== Two-component systen response regulator (SCO4156), Streptomyces coelicolor ==

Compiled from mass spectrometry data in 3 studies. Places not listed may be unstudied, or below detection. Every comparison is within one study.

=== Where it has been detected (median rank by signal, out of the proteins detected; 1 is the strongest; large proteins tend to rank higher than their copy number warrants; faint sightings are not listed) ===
* cultured cells  #1100 of 1600 (2 studies, 950 to 1200)

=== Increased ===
* strain 8H1B vs wild type, in Streptomyces coelicolor colonies grown on SFM agar: 1.5x (n=3)
* strain 9H1B vs wild type, in Streptomyces coelicolor colonies grown on SFM agar: 1.7x (n=3)